# Beta-hexosaminidase (HEXB) in Gallus gallus

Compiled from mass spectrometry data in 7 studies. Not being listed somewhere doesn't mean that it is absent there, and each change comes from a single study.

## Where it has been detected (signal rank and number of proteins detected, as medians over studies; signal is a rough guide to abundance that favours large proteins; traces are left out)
* liver; rank 1000 of 5300 (1 study)
* bursa of Fabricius (Gallus gallus with Reticuloendotheliosis virus); rank 1300 of 5600 (1 study)
* chondrogenic micromass culture; rank 1700 of 5900 (1 study)
* embryonic fibroblasts; rank 1200 of 2300 (1 study)
* midbrain; rank 2800 of 5800 (1 study)
* brain; rank 3600 of 6300 (1 study)

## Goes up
* day 15 vs day 1 of chondrogenic culture [chondrogenic micromass cultures from chicken embryonic limb bud chondroprogenitor cells]: 7.9-fold (n=3)
* day 6 vs day 1 of chondrogenic culture [chondrogenic micromass cultures from chicken embryonic limb bud chondroprogenitor cells]: 3.3-fold (n=3)

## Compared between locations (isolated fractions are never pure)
* migrasomes (collagen) vs cell body [Gallus gallus embryo cells]: 2.3-fold higher (n=3)
* migrasomes (trypsin) vs cell body [Gallus gallus embryo cells]: 2.4-fold higher (n=2)